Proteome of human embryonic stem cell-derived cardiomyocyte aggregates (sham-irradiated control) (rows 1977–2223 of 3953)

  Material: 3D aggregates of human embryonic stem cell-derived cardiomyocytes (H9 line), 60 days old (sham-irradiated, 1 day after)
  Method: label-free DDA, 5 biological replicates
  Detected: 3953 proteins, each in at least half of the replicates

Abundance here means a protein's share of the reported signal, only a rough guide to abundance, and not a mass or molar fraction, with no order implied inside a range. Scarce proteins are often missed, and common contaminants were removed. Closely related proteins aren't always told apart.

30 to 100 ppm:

| gene | accession | protein name |
| --- | --- | --- |
| AARS2 | Q5JTZ9 | Alanine--tRNA ligase, mitochondrial |
| ABCD3 | P28288 | ATP-binding cassette sub-family D member 3 |
| ACBD3 | Q9H3P7 | Golgi resident protein GCP60 |
| ACP2 | P11117 | Lysosomal acid phosphatase |
| ADCY5 | O95622 | Adenylate cyclase type 5 |
| AGO2 | Q9UKV8 | Protein argonaute-2 |
| AKAP13 | Q12802 | A-kinase anchor protein 13 |
| ANGPTL2 | Q9UKU9 | Angiopoietin-related protein 2 |
| AP2S1 | P53680 | AP-2 complex subunit sigma |
| ARAP1 | Q96P48 | Arf-GAP with Rho-GAP domain, ANK repeat and PH domain-containing protein 1 |
| ARFGAP2 | Q8N6H7 | ADP-ribosylation factor GTPase-activating protein 2 |
| ARPC5L | Q9BPX5 | Actin-related protein 2/3 complex subunit 5-like protein |
| ASMTL | O95671 | Probable bifunctional dTTP/UTP pyrophosphatase/methyltransferase protein |
| ATAD1 | Q8NBU5 | Outer mitochondrial transmembrane helix translocase |
| ATG3 | Q9NT62 | Ubiquitin-like-conjugating enzyme ATG3 |
| ATP6V1C1 | P21283 | V-type proton ATPase subunit C 1 |
| BACC1 | Q8IXM2 | BPTF-associated chromatin complex component 1 |
| BAG2 | O95816 | BAG family molecular chaperone regulator 2 |
| BCCIP | Q9P287 | BRCA2 and CDKN1A-interacting protein |
| BPHL | Q86WA6 | Serine hydrolase BPHL |
| BST2 | Q10589 | Bone marrow stromal antigen 2 |
| C1S | P09871 | Complement C1s subcomponent |
| CA3 | P07451 | Carbonic anhydrase 3 |
| CARHSP1 | Q9Y2V2 | Calcium-regulated heat-stable protein 1 |
| CASK | O14936 | Peripheral plasma membrane protein CASK |
| CBX1 | P83916 | Chromobox protein homolog 1 |
| CD151 | P48509 | CD151 antigen |
| CD200 | P41217 | OX-2 membrane glycoprotein |
| CD44 | P16070 | CD44 antigen |
| CDV3 | Q9UKY7 | Protein CDV3 homolog |
| CHLSN | Q9BRJ6 | Protein cholesin |
| CHMP5 | Q9NZZ3 | Charged multivesicular body protein 5 |
| CHMP6 | Q96FZ7 | Charged multivesicular body protein 6 |
| CHTOP | Q9Y3Y2 | Chromatin target of PRMT1 protein |
| CLASP1 | Q7Z460 | CLIP-associating protein 1 |
| CLTA | P09496 | Clathrin light chain A |
| CLU | P10909 | Clusterin |
| COPG2 | Q9UBF2 | Coatomer subunit gamma-2 |
| COPS7B | Q9H9Q2 | COP9 signalosome complex subunit 7b |
| COPS8 | Q99627 | COP9 signalosome complex subunit 8 |
| COQ9 | O75208 | Ubiquinone biosynthesis protein COQ9, mitochondrial |
| CPNE5 | Q9HCH3 | Copine-5 |
| CRYBA1 | P05813 | Beta-crystallin A3 |
| CRYBB3 | P26998 | Beta-crystallin B3 |
| CRYL1 | Q9Y2S2 | Lambda-crystallin homolog |
| CSNK1A1 | P48729 | Casein kinase I isoform alpha |
| CTNNBL1 | Q8WYA6 | Beta-catenin-like protein 1 |
| CYB5R2 | Q6BCY4 | NADH-cytochrome b5 reductase 2 |
| CYFIP2 | Q96F07 | Cytoplasmic FMR1-interacting protein 2 |
| CZIB | Q9NWV4 | CXXC motif containing zinc binding protein |
| DCUN1D1 | Q96GG9 | DCN1-like protein 1 |
| DDRGK1 | Q96HY6 | DDRGK domain-containing protein 1 |
| DFFA | O00273 | DNA fragmentation factor subunit alpha |
| DIAPH2 | O60879 | Protein diaphanous homolog 2 |
| DNAJC10 | Q8IXB1 | DnaJ homolog subfamily C member 10 |
| DNAJC9 | Q8WXX5 | DnaJ homolog subfamily C member 9 |
| DPM1 | O60762 | Dolichol-phosphate mannosyltransferase subunit 1 |
| DPYSL5 | Q9BPU6 | Dihydropyrimidinase-related protein 5 |
| DRAP1 | Q14919 | Dr1-associated corepressor |
| EFHD2 | Q96C19 | EF-hand domain-containing protein D2 |
| EIF2A | Q9BY44 | Eukaryotic translation initiation factor 2A |
| EIF2B5 | Q13144 | Translation initiation factor eIF2B subunit epsilon |
| ERC1 | Q8IUD2 | ELKS/Rab6-interacting/CAST family member 1 |
| EXOC1 | Q9NV70 | Exocyst complex component 1 |
| FAHD2A | Q96GK7 | Oxaloacetate tautomerase FAHD2A, mitochondrial |
| FKBP1A | P62942 | Peptidyl-prolyl cis-trans isomerase FKBP1A |
| FKBP5 | Q13451 | Peptidyl-prolyl cis-trans isomerase FKBP5 |
| FKBP8 | Q14318 | Peptidyl-prolyl cis-trans isomerase FKBP8 |
| FLRT2 | O43155 | Leucine-rich repeat transmembrane protein FLRT2 |
| FMO1 | Q01740 | Flavin-containing monooxygenase 1 |
| FN3K | Q9H479 | Fructosamine-3-kinase |
| FRY | Q5TBA9 | Protein furry homolog |
| FUCA1 | P04066 | Tissue alpha-L-fucosidase |
| FYCO1 | Q9BQS8 | FYVE and coiled-coil domain-containing protein 1 |
| FZD7 | O75084 | Frizzled-7 |
| GABARAPL2 | P60520 | Gamma-aminobutyric acid receptor-associated protein-like 2 |
| GALT | P07902 | Galactose-1-phosphate uridylyltransferase |
| GBA1 | P04062 | Lysosomal acid glucosylceramidase |
| GCA | P28676 | Grancalcin |
| GET4 | Q7L5D6 | Golgi to ER traffic protein 4 homolog |
| GMPPA | Q96IJ6 | Mannose-1-phosphate guanylyltransferase regulatory subunit alpha |
| GNA11 | P29992 | Guanine nucleotide-binding protein subunit alpha-11 |
| GOLIM4 | O00461 | Golgi integral membrane protein 4 |
| GOPC | Q9HD26 | Golgi-associated PDZ and coiled-coil motif-containing protein |
| GPX4 | P36969 | Phospholipid hydroperoxide glutathione peroxidase GPX4 |
| GSTZ1 | O43708 | Maleylacetoacetate isomerase |
| GTF2F1 | P35269 | General transcription factor IIF subunit 1 |
| GUCY1B1 | Q02153 | Guanylate cyclase soluble subunit beta-1 |
| GYG1 | P46976 | Glycogenin-1 |
| HDDC2 | Q7Z4H3 | 5'-deoxynucleotidase HDDC2 |
| HDGFL2 | Q7Z4V5 | Hepatoma-derived growth factor-related protein 2 |
| HEBP1 | Q9NRV9 | Heme-binding protein 1 |
| HIKESHI | Q53FT3 | Protein Hikeshi |
| HLA-C | P10321 | HLA class I histocompatibility antigen, C alpha chain |
| HMGN5 | P82970 | High mobility group nucleosome-binding domain-containing protein 5 |
| HNMT | P50135 | Histamine N-methyltransferase |
| HSPA12B | Q96MM6 | Heat shock 70 kDa protein 12B |
| IGFBP5 | P24593 | Insulin-like growth factor-binding protein 5 |
| IRGQ | Q8WZA9 | Immunity-related GTPase family Q protein |
| JPH2 | Q9BR39 | Junctophilin-2 |
| KIF1A | Q12756 | Kinesin-like protein KIF1A |
| KIF21A | Q7Z4S6 | Kinesin-like protein KIF21A |
| KPNA6 | O60684 | Importin subunit alpha-7 |
| KRAS | P01116 | GTPase KRas |
| LANCL2 | Q9NS86 | LanC-like protein 2 |
| LIN7C | Q9NUP9 | Protein lin-7 homolog C |
| LNPK | Q9C0E8 | Endoplasmic reticulum junction formation protein lunapark |
| LUC7L | Q9NQ29 | Putative RNA-binding protein Luc7-like 1 |
| MAPK8IP3 | Q9UPT6 | C-Jun-amino-terminal kinase-interacting protein 3 |
| MAPK9 | P45984 | Mitogen-activated protein kinase 9 |
| MECP2 | P51608 | Methyl-CpG-binding protein 2 |
| MFAP2 | P55001 | Microfibrillar-associated protein 2 |
| MIX23 | Q4VC31 | Protein MIX23 |
| MRPL38 | Q96DV4 | Large ribosomal subunit protein mL38 |
| MRPS21 | P82921 | Small ribosomal subunit protein bS21m |
| MRPS22 | P82650 | Small ribosomal subunit protein mS22 |
| MTA2 | O94776 | Metastasis-associated protein MTA2 |
| MTX2 | O75431 | Metaxin-2 |
| MYH13 | Q9UKX3 | Myosin-13 |
| NCSTN | Q92542 | Nicastrin |
| NDUFA11 | Q86Y39 | NADH dehydrogenase [ubiquinone] 1 alpha subcomplex subunit 11 |
| NDUFA12 | Q9UI09 | NADH dehydrogenase [ubiquinone] 1 alpha subcomplex subunit 12 |
| NDUFA5 | Q16718 | NADH dehydrogenase [ubiquinone] 1 alpha subcomplex subunit 5 |
| NDUFAB1 | O14561 | Acyl carrier protein, mitochondrial |
| NDUFB11 | Q9NX14 | NADH dehydrogenase [ubiquinone] 1 beta subcomplex subunit 11, mitochondrial |
| NDUFB3 | O43676 | NADH dehydrogenase [ubiquinone] 1 beta subcomplex subunit 3 |
| NEDD4L | Q96PU5 | E3 ubiquitin-protein ligase NEDD4-like |
| NFIC | P08651 | Nuclear factor 1 C-type |
| NRP2 | O60462 | Neuropilin-2 |
| NSUN2 | Q08J23 | RNA cytosine C(5)-methyltransferase NSUN2 |
| NT5C | Q8TCD5 | 5'(3')-deoxyribonucleotidase, cytosolic type |
| NT5DC2 | Q9H857 | 5'-nucleotidase domain-containing protein 2 |
| NUDT16L1 | Q9BRJ7 | Tudor-interacting repair regulator protein |
| NUP160 | Q12769 | Nuclear pore complex protein Nup160 |
| NUP210 | Q8TEM1 | Nuclear pore membrane glycoprotein 210 |
| OBSL1 | O75147 | Obscurin-like protein 1 |
| OGA | O60502 | Protein O-GlcNAcase |
| OVCA2 | Q8WZ82 | Esterase OVCA2 |
| OXSR1 | O95747 | Serine/threonine-protein kinase OSR1 |
| PACSIN3 | Q9UKS6 | Protein kinase C and casein kinase substrate in neurons protein 3 |
| PAK4 | O96013 | Serine/threonine-protein kinase PAK 4 |
| PCNP | Q8WW12 | PEST proteolytic signal-containing nuclear protein |
| PCYT1A | P49585 | Choline-phosphate cytidylyltransferase A |
| PDXP | Q96GD0 | Chronophin |
| PLBD2 | Q8NHP8 | Putative phospholipase B-like 2 |
| PLCB3 | Q01970 | 1-phosphatidylinositol 4,5-bisphosphate phosphodiesterase beta-3 |
| PLCXD3 | Q63HM9 | PI-PLC X domain-containing protein 3 |
| PLIN2 | Q99541 | Perilipin-2 |
| PLOD3 | O60568 | Multifunctional procollagen lysine hydroxylase and glycosyltransferase LH3 |
| PML | P29590 | Protein PML |
| PNKP | Q96T60 | Bifunctional polynucleotide phosphatase/kinase |
| POGLUT2 | Q6UW63 | Protein O-glucosyltransferase 2 |
| PPAT | Q06203 | Amidophosphoribosyltransferase |
| PPFIBP1 | Q86W92 | Liprin-beta-1 |
| PPL | O60437 | Periplakin |
| PPM1F | P49593 | Protein phosphatase 1F |
| PPP1R14C | Q8TAE6 | Protein phosphatase 1 regulatory subunit 14C |
| PRKAB2 | O43741 | 5'-AMP-activated protein kinase subunit beta-2 |
| PRKRA | O75569 | Interferon-inducible double-stranded RNA-dependent protein kinase activator A |
| PRPF40A | O75400 | Pre-mRNA-processing factor 40 homolog A |
| PRPSAP1 | Q14558 | Phosphoribosyl pyrophosphate synthase-associated protein 1 |
| PRRC1 | Q96M27 | Protein PRRC1 |
| PSMD9 | O00233 | 26S proteasome non-ATPase regulatory subunit 9 |
| PSMF1 | Q92530 | Proteasome inhibitor PI31 subunit |
| PSPH | P78330 | Phosphoserine phosphatase |
| PTER | Q96BW5 | N-acetyltaurine hydrolase |
| PTPN23 | Q9H3S7 | Tyrosine-protein phosphatase non-receptor type 23 |
| PTPRK | Q15262 | Receptor-type tyrosine-protein phosphatase kappa |
| RAB12 | Q6IQ22 | Ras-related protein Rab-12 |
| RAB13 | P51153 | Ras-related protein Rab-13 |
| RABGGTA | Q92696 | Geranylgeranyl transferase type-2 subunit alpha |
| RAD21 | O60216 | Double-strand-break repair protein rad21 homolog |
| RAI14 | Q9P0K7 | Ankycorbin |
| RALA | P11233 | Ras-related protein Ral-A |
| RBBP9 | O75884 | Serine hydrolase RBBP9 |
| RBM10 | P98175 | RNA-binding protein 10 |
| RBM3 | P98179 | RNA-binding protein 3 |
| RBM4 | Q9BWF3 | RNA-binding protein 4 |
| RDH13 | Q8NBN7 | Retinol dehydrogenase 13 |
| RFTN1 | Q14699 | Raftlin |
| RHEB | Q15382 | GTP-binding protein Rheb |
| RILPL1 | Q5EBL4 | RILP-like protein 1 |
| ROR1 | Q01973 | Inactive tyrosine-protein kinase transmembrane receptor ROR1 |
| RPS28 | P62857 | Small ribosomal subunit protein eS28 |
| RTF1 | Q92541 | RNA polymerase-associated protein RTF1 homolog |
| RTN1 | Q16799 | Reticulon-1 |
| SAR1B | Q9Y6B6 | Small COPII coat GTPase SAR1B |
| SARDH | Q9UL12 | Sarcosine dehydrogenase, mitochondrial |
| SARS2 | Q9NP81 | Serine--tRNA ligase, mitochondrial |
| SCAMP2 | O15127 | Secretory carrier-associated membrane protein 2 |
| SCRIB | Q14160 | Protein scribble homolog |
| SEC62 | Q99442 | Translocation protein SEC62 |
| SELENOH | Q8IZQ5 | Selenoprotein H |
| SFXN3 | Q9BWM7 | Sideroflexin-3 |
| SH3BGRL | O75368 | Adapter SH3BGRL |
| SH3GLB2 | Q9NR46 | Endophilin-B2 |
| SLIRP | Q9GZT3 | SRA stem-loop-interacting RNA-binding protein, mitochondrial |
| SLTM | Q9NWH9 | SAFB-like transcription modulator |
| SMAD2 | Q15796 | Mothers against decapentaplegic homolog 2 |
| SMAP | O00193 | Small acidic protein |
| SMARCA4 | P51532 | SWI/SNF-related matrix-associated actin-dependent regulator of chromatin subfamily A member 4 |
| SMARCB1 | Q12824 | SWI/SNF-related matrix-associated actin-dependent regulator of chromatin subfamily B member 1 |
| SNRPB2 | P08579 | U2 small nuclear ribonucleoprotein B'' |
| SON | P18583 | Protein SON |
| SPR | P35270 | Sepiapterin reductase |
| SRC | P12931 | Proto-oncogene tyrosine-protein kinase Src |
| SRSF10 | O75494 | Serine/arginine-rich splicing factor 10 |
| SRSF11 | Q05519 | Serine/arginine-rich splicing factor 11 |
| SRSF4 | Q08170 | Serine/arginine-rich splicing factor 4 |
| STRIP2 | Q9ULQ0 | Striatin-interacting protein 2 |
| STX12 | Q86Y82 | Syntaxin-12 |
| STXBP1 | P61764 | Syntaxin-binding protein 1 |
| SULT1E1 | P49888 | Sulfotransferase 1E1 |
| SUN2 | Q9UH99 | SUN domain-containing protein 2 |
| SYNGR2 | O43760 | Synaptogyrin-2 |
| TAB1 | Q15750 | TGF-beta-activated kinase 1 and MAP3K7-binding protein 1 |
| TBL1XR1 | Q9BZK7 | F-box-like/WD repeat-containing protein TBL1XR1 |
| TBL2 | Q9Y4P3 | Transducin beta-like protein 2 |
| THYN1 | Q9P016 | Thymocyte nuclear protein 1 |
| TIAL1 | Q01085 | Nucleolysin TIAR |
| TJP2 | Q9UDY2 | Tight junction protein 2 |
| TMED5 | Q9Y3A6 | Transmembrane emp24 domain-containing protein 5 |
| TMEM205 | Q6UW68 | Transmembrane protein 205 |
| TMEM214 | Q6NUQ4 | Transmembrane protein 214 |
| TMOD3 | Q9NYL9 | Tropomodulin-3 |
| TMX1 | Q9H3N1 | Thioredoxin-related transmembrane protein 1 |
| TMX4 | Q9H1E5 | Thioredoxin-related transmembrane protein 4 |
| TOMM40 | O96008 | Mitochondrial import receptor subunit TOM40 homolog |
| TPMT | P51580 | Thiopurine S-methyltransferase |
| TRAPPC3 | O43617 | Trafficking protein particle complex subunit 3 |
| TRIM25 | Q14258 | E3 ubiquitin/ISG15 ligase TRIM25 |
| TRNT1 | Q96Q11 | CCA tRNA nucleotidyltransferase 1, mitochondrial |
| TSPO | P30536 | Translocator protein |
| TUBAL3 | A6NHL2 | Tubulin alpha chain-like 3 |
| UBQLN2 | Q9UHD9 | Ubiquilin-2 |
| UBR1 | Q8IWV7 | E3 ubiquitin-protein ligase UBR1 |
| USP15 | Q9Y4E8 | Ubiquitin carboxyl-terminal hydrolase 15 |
| VPS25 | Q9BRG1 | Vacuolar protein-sorting-associated protein 25 |
| VPS4A | Q9UN37 | Vacuolar protein sorting-associated protein 4A |
| VWA5A | O00534 | von Willebrand factor A domain-containing protein 5A |
| WDR77 | Q9BQA1 | Methylosome protein WDR77 |
| WNK1 | Q9H4A3 | Serine/threonine-protein kinase WNK1 |
| XPO5 | Q9HAV4 | Exportin-5 |
| YBX3 | P16989 | Y-box-binding protein 3 |
| ZNF207 | O43670 | BUB3-interacting and GLEBS motif-containing protein ZNF207 |
| ZRANB2 | O95218 | Zinc finger Ran-binding domain-containing protein 2 |
| ZW10 | O43264 | Centromere/kinetochore protein zw10 homolog |